## Pseudomonas aeruginosa 2-methylisocitrate lyase (prpB) [Q9I5E2]

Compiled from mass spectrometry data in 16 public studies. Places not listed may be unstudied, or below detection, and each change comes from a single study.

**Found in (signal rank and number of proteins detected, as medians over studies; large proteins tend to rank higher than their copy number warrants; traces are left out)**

- intracellular in epithelial cells (Pseudomonas aeruginosa with Homo sapiens)  rank 120 of 4200 (1 study)
- cultured cells  rank 450 of 2800 (14 studies, middle half 330 to 580)
- cultured cells (Pseudomonas aeruginosa with Pseudomonas phage phiKZ)  rank 610 of 3000 (2 studies, 550 to 660)
- cultured cells (Pseudomonas aeruginosa with Pseudomonas phage WCHPA-P1)  rank 710 of 3400 (1 study)

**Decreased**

- Pseudomonas aeruginosa clinical isolate LESB58 grown in cation-adjusted Mueller-Hinton broth | carbenicillin (4 h) vs untreated 4 h control | 2.4× (n=4)